## Effect of dimethyl-α-ketoglutarate on human 8988T pancreatic cancer cell metabolites, positive mode

Human 8988T pancreatic cancer cells were given 1 mM dimethyl-α-ketoglutarate for 3 hours and compared with cells given the methyl acetate vehicle. The ester is widely used as a cell-permeable source of α-ketoglutarate, but the study found that α-ketoglutarate itself enters many cell lines and that the ester has spurious effects on metabolism independent of α-ketoglutarate. The ester hydrolyses rapidly in aqueous medium to 5-methyl-α-ketoglutarate and α-ketoglutarate. Extracts were profiled by positive-mode HILIC LC-MS.

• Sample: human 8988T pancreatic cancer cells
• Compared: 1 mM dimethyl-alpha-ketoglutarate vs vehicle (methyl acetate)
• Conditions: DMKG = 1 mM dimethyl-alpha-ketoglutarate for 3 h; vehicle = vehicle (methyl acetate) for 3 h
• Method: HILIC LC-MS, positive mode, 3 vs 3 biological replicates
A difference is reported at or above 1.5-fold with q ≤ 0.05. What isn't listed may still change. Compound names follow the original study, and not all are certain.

Of 79 compounds tested, 1 was higher and 1 lower in “DMKG” than in “vehicle”.

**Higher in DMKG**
molecule,fold_change,consistent_replicates,q
Asparagine,2.6×,3/3,0.0005

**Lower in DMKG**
molecule,fold_change,consistent_replicates,q
Acetylcarnitine,4.1×,3/3,0.003

Acetylcarnitine, a carrier of acetyl groups between cell compartments, falls markedly. Asparagine, which is made from aspartate, rises.